== Francisella novicida lpxD1 mutant versus wild type: membrane-enriched proteome at 18 °C (1 to 203 of 407) ==

The lipid A acyltransferase LpxD1 adds N-linked acyl chains to the glucosamine backbone of lipid A. In Francisella it works alongside a paralogue, LpxD2, and the two together set lipid A chain length according to growth temperature. Here an lpxD1 null mutant and wild-type U112 were grown at 18 °C, and membrane-enriched pellets were compared by label-free proteomics.

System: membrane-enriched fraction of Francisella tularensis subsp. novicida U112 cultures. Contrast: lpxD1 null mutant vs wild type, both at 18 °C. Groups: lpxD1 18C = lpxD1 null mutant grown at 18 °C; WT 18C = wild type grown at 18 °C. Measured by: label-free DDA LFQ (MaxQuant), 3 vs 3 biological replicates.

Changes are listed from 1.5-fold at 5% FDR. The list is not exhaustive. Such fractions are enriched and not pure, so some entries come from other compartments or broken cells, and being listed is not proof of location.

Of 1053 proteins compared, 202 were higher and 205 lower in “lpxD1 18C” than in “WT 18C”.

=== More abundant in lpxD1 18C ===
Gene,Protein,Fold change,Consistent replicates
pdpC,Uncharacterized protein,47×,3/3
FTN_1317,Uncharacterized protein,21×,3/3
FTN_0131,Uncharacterized protein,13×,3/3
xseA,Exodeoxyribonuclease 7 large subunit,12×,3/3
pdpD,Uncharacterized protein,10×,3/3
FTN_1315,Uncharacterized protein,7.4×,3/3
iglD,Intracellular growth locus protein D,6.4×,3/3
FTN_0103,Uncharacterized protein,6.4×,3/3
fadD,Long chain fatty acid CoA ligase,6.1×,3/3
putA,Bifunctional protein PutA,6.1×,3/3
pdpB,Uncharacterized protein,5.8×,3/3
recX,Regulatory protein RecX,5.8×,3/3
FTN_1313,Uncharacterized protein,5.5×,3/3
FTN_1103,Bacterial lipoprotein FTN_1103,5.4×,3/3
bglX,Glycosyl hydrolase family 3,5.1×,3/3
FTN_1311,Type VI lipoprotein IgE-like C-terminal domain-containing protein,5.1×,3/3
pdpA,Uncharacterized protein,4.9×,3/3
FTN_1316,Type IV / VI secretion system DotU domain-containing protein,4.9×,3/3
oxyR,Oxidative stress transcriptional regulator,4.7×,3/3
rimK,Glutathione synthase/ribosomal protein S6 modification enzyme,4.4×,3/3
spoT,"GDP diphosphokinase/guanosine-3,5-bis(Diphosphate) 3-diphosphatase",4.4×,3/3
FTN_1167,Uncharacterized protein,4×,3/3
iglA,Intracellular growth locus protein A,4×,3/3
iglB,Intracellular growth locus protein B,3.9×,3/3
iglC,Intracellular growth locus protein C,3.8×,3/3
FTN_1083,Uncharacterized protein,3.8×,3/3
FTN_1300,"Transcriptional regulator, LysR family",3.6×,3/3
FTN_0583,"Transcriptional regulator, LysR family",3.5×,3/3
ppx,Exopolyphosphatase,3.5×,3/3
oppF,Peptide/opine/nickel uptake transporter (PepT) family protein,3.4×,3/3
aroE,Shikimate dehydrogenase (NADP(+)),3.4×,3/3
FTN_0089,Allophanate hydrolase subunit 2,3.4×,3/3
FTN_0290,Uncharacterized protein,3.3×,3/3
lpxD,UDP-3-O-acylglucosamine N-acyltransferase,3.3×,3/3
bcp,Bacterioferritin comigratory protein,3.3×,3/3
FTN_1506,Pilus assembly protein,3.3×,3/3
parC,DNA topoisomerase 4 subunit A,3.2×,3/3
FTN_1526,Dihydrolipoamide dehydrogenase,3.1×,3/3
hrpA,HrpA-like helicase,3×,3/3
FTN_0032,Uncharacterized protein,3×,3/3
apaH,"Bis(5-nucleosyl)-tetraphosphatase, symmetrical",2.9×,3/3
FTN_1413,AAA family-ATPase,2.8×,3/3
oppC,Peptide/opine/nickel uptake transporter (PepT) family protein,2.8×,3/3
pckA,Phosphoenolpyruvate carboxykinase (ATP),2.8×,3/3
FTN_0917,Serine-type D-Ala-D-Ala carboxypeptidase,2.8×,3/3
kdpC,Potassium-transporting ATPase KdpC subunit,2.7×,3/3
FTN_0855,Uncharacterized protein,2.7×,3/3
FTN_1169,"Peptidase, M20 family",2.7×,3/3
FTN_1769,"Heat shock protein, HSP20 family",2.7×,3/3
slt,Soluble lytic murein transglycosylase,2.7×,3/3
rimM,Ribosome maturation factor RimM,2.7×,3/3
rsmI,Ribosomal RNA small subunit methyltransferase I,2.7×,3/3
FTN_0426,Uncharacterized protein,2.6×,3/3
FTN_0081,Uncharacterized protein,2.6×,3/3
yjfH,tRNA/rRNA methyltransferase,2.6×,3/3
FTN_0900,Uncharacterized protein,2.6×,3/3
lon,Lon protease,2.6×,3/3
hisS,Histidine--tRNA ligase,2.6×,3/3
FTN_1113,Uncharacterized protein,2.6×,3/3
FTN_1049,Oxidoreductase,2.6×,3/3
FTN_0923,Uncharacterized protein,2.5×,2/2
FTN_0094,"Transcriptional regulator, LysR family",2.5×,3/3
FTN_0908,UPF0250 protein FTN_0908,2.5×,3/3
FTN_0480,Uncharacterized protein,2.5×,3/3
fadA,Acetyl-CoA acetyltransferase,2.5×,3/3
oppD,Peptide/opine/nickel uptake transporter (PepT) family protein,2.5×,3/3
gshB,Glutathione synthetase,2.5×,3/3
rnr,Ribonuclease R,2.5×,3/3
FTN_0788,Uncharacterized protein,2.5×,3/3
fadE,Acyl-CoA dehydrogenase,2.4×,3/3
ndh,NADH dehydrogenase,2.4×,3/3
FTN_1613,"Peptidase, U61 family",2.4×,3/3
truB,tRNA pseudouridine synthase B,2.4×,3/3
rnc,Ribonuclease 3,2.4×,3/3
gyrA,DNA gyrase subunit A,2.4×,3/3
FTN_0391,LemA-like protein,2.4×,3/3
phrB,Deoxyribodipyrimidine photolyase,2.3×,3/3
FTN_0910,Sugar:cation symporter family protein,2.3×,3/3
appC,Cytochrome bd-II terminal oxidase subunit I,2.3×,3/3
FTN_1074,X-prolyl aminopeptidase 2,2.3×,3/3
FTN_0635,Serine-type D-Ala-D-Ala carboxypeptidase,2.3×,3/3
era,GTPase Era,2.3×,3/3
FTN_1465,Two-component response regulator,2.3×,3/3
FTN_0346,OmpA family protein,2.3×,3/3
FTN_1459,Short chain dehydrogenase,2.3×,3/3
FTN_1254,Uncharacterized protein,2.2×,3/3
FTN_1438,Bifunctional protein: 3-hydroxacyl-CoA dehydrogenase/acyl-CoA-binding protein,2.2×,3/3
FTN_1534,Uncharacterized protein,2.2×,3/3
FTN_0791,Uncharacterized protein,2.2×,3/3
oppA,"ABC-type oligopeptide transport system, periplasmic component",2.2×,3/3
FTN_0819,"6-hydroxymethyl-7,8-dihydropterin pyrophosphokinase/dihydropteroate synthase",2.2×,3/3
FTN_1472,ADP/GDP-polyphosphate phosphotransferase,2.2×,3/3

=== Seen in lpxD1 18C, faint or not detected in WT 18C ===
Symbol,Protein name,Replicates detected
FTN_1320,Uncharacterized protein,3/3
FTN_1318,Uncharacterized protein,3/3
FTN_1071,Uncharacterized protein,3/3
kdpE,Two-component response regulator,3/3

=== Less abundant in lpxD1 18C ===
Gene name,Name,Fold change,Consistent replicates
FTN_0715,Uncharacterized protein,9.5×,2/2
FTN_0151,"ABC-type nitrate/sulfonate/bicarbonate transport system, ATPase component",9.2×,3/3
gplX,"Fructose-1,6-bisphosphatase",7.5×,3/3
FTN_0714,PKD/Chitinase domain-containing protein,6.6×,3/3
cspA,"Cold shock protein, DNA-binding",6.6×,3/3
gdhA,Glutamate dehydrogenase,5.8×,3/3
FTN_1044,Threonine synthase,4.6×,3/3
yajC,Preprotein translocase family protein,4.4×,3/3
ppa,Inorganic pyrophosphatase,4.1×,3/3
FTN_1442,Uncharacterized protein,4×,3/3
accB,Biotin carboxyl carrier protein of acetyl-CoA carboxylase,3.8×,3/3
FTN_0044,Uncharacterized protein,3.8×,2/2
fabZ,3-hydroxyacyl-[acyl-carrier-protein] dehydratase FabZ,3.7×,3/3
feoB,Ferrous iron transport protein B,3.7×,3/3
ostA2,LPS-assembly protein LptD,3.6×,3/3
hemL,"Glutamate-1-semialdehyde 2,1-aminomutase",3.5×,3/3
FTN_0043,Type VI secretion system contractile sheath large subunit,3.5×,3/3
FTN_0936,Uncharacterized protein,3.4×,3/3
rpsR,Small ribosomal subunit protein bS18,3.3×,3/3
frgA,Siderophore biosynthesis protein,3.3×,3/3
FTN_1535,Short chain dehydrogenase,3.2×,3/3
ftnA,Ferritin,3.1×,3/3
coaE,Dephospho-CoA kinase,3×,3/3
FTN_1748,Ferredoxin,3×,3/3
trxB,Thioredoxin reductase,3×,3/3
thrS,Threonine--tRNA ligase,2.9×,3/3
atpH,ATP synthase subunit delta,2.9×,3/3
lolA,Outer-membrane lipoprotein carrier protein,2.9×,3/3
rplL,Large ribosomal subunit protein bL12,2.9×,3/3
FTN_0067,Uncharacterized protein,2.9×,3/3
atpD,ATP synthase subunit beta,2.8×,3/3
proS,Proline--tRNA ligase,2.8×,3/3
FTN_1369,Uncharacterized protein,2.7×,3/3
gapA,Glyceraldehyde-3-phosphate dehydrogenase,2.7×,3/3
pdxS,Pyridoxal 5'-phosphate synthase subunit PdxS,2.7×,3/3
secB1,Protein-export protein SecB 1,2.7×,3/3
gltX,Glutamate--tRNA ligase,2.6×,3/3
fbaA,"Fructose-1,6-bisphosphate aldolase",2.6×,3/3
gatA,Glutamyl-tRNA(Gln) amidotransferase subunit A,2.6×,3/3
pgk,Phosphoglycerate kinase,2.6×,3/3
cspC,"Cold shock protein, DNA-binding",2.6×,3/3
FTN_1170,Uncharacterized protein,2.6×,3/3
FTN_0932,"ABC transporter, ATP-binding protein",2.6×,3/3
prsA,Ribose-phosphate pyrophosphokinase,2.6×,3/3
FTN_1736,Uncharacterized protein,2.6×,2/2
folD,Bifunctional protein FolD,2.5×,2/2
hslV,ATP-dependent protease subunit HslV,2.5×,3/3
FTN_0133,Ribonuclease II family protein,2.5×,3/3
thrC,Threonine synthase,2.5×,3/3
FTN_0141,"ABC transporter, ATP-binding protein",2.5×,3/3
mdh,Malate dehydrogenase,2.5×,3/3
groES,Co-chaperonin GroES,2.5×,3/3
gor,Glutathione reductase,2.5×,3/3
FTN_0463,Uncharacterized protein,2.4×,3/3
lpxA,Acyl-[acyl-carrier-protein]--UDP-N-acetylglucosamine O-acyltransferase,2.4×,3/3
atpG,ATP synthase gamma chain,2.4×,3/3
secB2,Protein-export protein SecB 2,2.4×,3/3
fabG,Beta-ketoacyl-ACP reductase,2.4×,3/3
lysP,Lysine:H+ symporter,2.4×,3/3
ppdK,"Pyruvate, phosphate dikinase",2.4×,3/3
FTN_0300,"Glycosyl transferase, group 2",2.4×,3/3
FTN_0934,Microcin J25-processing protein McjB C-terminal domain-containing protein,2.4×,3/3
glgP,"Alpha-1,4 glucan phosphorylase",2.4×,3/3
FTN_0915,Uncharacterized protein,2.3×,3/3
glpQ,Glycerophosphoryl diester phosphodiesterase,2.3×,3/3
atpA,ATP synthase subunit alpha,2.3×,3/3
glnS,Glutamine--tRNA ligase,2.3×,3/3
FTN_0436,Lipolytic enzyme,2.3×,3/3
hflB,ATP-dependent zinc metalloprotease FtsH,2.2×,3/3
clpP,ATP-dependent Clp protease proteolytic subunit,2.2×,3/3
pheT,Phenylalanine--tRNA ligase beta subunit,2.2×,3/3
FTN_0772,Peptidyl-prolyl cis-trans isomerase FKBP-type N-terminal domain-containing protein,2.2×,3/3
accC,Biotin carboxylase,2.2×,3/3
glmU,Bifunctional protein GlmU,2.2×,3/3
cls,Cardiolipin synthetase,2.2×,3/3
rplU,Large ribosomal subunit protein bL21,2.2×,3/3
FTN_1415,Thioredoxin,2.2×,3/3
tig,Trigger factor,2.2×,3/3
pilC,Type IV pili polytopic inner membrane protein,2.2×,3/3
FTN_0119,Uncharacterized protein,2.2×,3/3
atpF,ATP synthase subunit b,2.1×,3/3
FTN_0071,LPS fatty acid acyltransferase,2.1×,3/3
ndk,Nucleoside diphosphate kinase,2.1×,3/3
FTN_1183,Uncharacterized protein,2.1×,3/3
FTN_1564,Fatty acid desaturase,2.1×,3/3
asnB,Asparagine synthase,2.1×,3/3
atpC,ATP synthase epsilon chain,2.1×,3/3
tktA,Transketolase,2.1×,3/3
sucC,Succinate--CoA ligase [ADP-forming] subunit beta,2.1×,3/3
prmB,50S ribosomal protein L3 glutamine methyltransferase,2×,3/3
kdsA,2-dehydro-3-deoxyphosphooctonate aldolase,2×,3/3

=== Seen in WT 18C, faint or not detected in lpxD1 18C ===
Symbol,Name,Replicates detected
rpmG,Large ribosomal subunit protein bL33,3/3
talA,Transaldolase,3/3
prmA,Ribosomal protein L11 methyltransferase,3/3
FTN_1314,Uncharacterized protein,3/3
chiA,"Chitinase, glycosyl hydrolase family 18",3/3
trhO,tRNA uridine(34) hydroxylase,3/3
FTN_1378,Uncharacterized protein,3/3
FTN_0965,Metal-dependent exopeptidase,3/3
FTN_1624,Uncharacterized protein,3/3
FTN_0797,Fatty acid hydroxylase,3/3
FTN_0964,Dehydrogenase,3/3
murB,UDP-N-acetylenolpyruvoylglucosamine reductase,3/3
FTN_1178,Short-chain dehydrogenase,3/3
trpE,Anthranilate synthase component 1,3/3
FTN_1774,Uncharacterized protein,3/3
nadE,NH(3)-dependent NAD(+) synthetase,3/3

Many proteins encoded in the Francisella pathogenicity island are higher in the mutant, including PdpA–D, IglA–D, FTN_1311, FTN_1313 and FTN_1315–1318. The dehydratase FabZ, the LPS-assembly protein LptD and the cold shock protein CspA are lower. The mutant is a single strain, so some differences may not stem from loss of lpxD1 itself.